== TGGT1_229140 MaoC family domain-containing protein, Toxoplasma gondii ==

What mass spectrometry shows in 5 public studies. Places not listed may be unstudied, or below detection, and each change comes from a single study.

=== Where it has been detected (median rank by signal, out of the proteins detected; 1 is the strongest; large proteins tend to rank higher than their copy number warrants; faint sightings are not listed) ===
- cultured cells  no. 600 of 2600 (1 study)
- tachyzoites  no. 900 of 4400 (3 studies, 580 to 940)

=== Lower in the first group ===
- extracellular RH ΔKu80 Toxoplasma gondii tachyzoites harvested from human foreskin fibroblast cultures | RON13 knock-down vs parental ΔKu80 strain | 1.9-fold (n=4)
- Toxoplasma gondii tachyzoites (RH dKU80 background) complemented with TgPRO, grown in human fibroblasts and isolated | RNA-binding-deficient TgPRO mutant vs wild-type TgPRO, both at ambient 21% oxygen | 2.6-fold (n=3)
- Toxoplasma gondii tachyzoites (RH dKU80 background) complemented with TgPRO, grown in human fibroblasts and isolated | RNA-binding-deficient TgPRO mutant vs wild-type TgPRO, both at reduced 1% oxygen | 2.6-fold (n=3)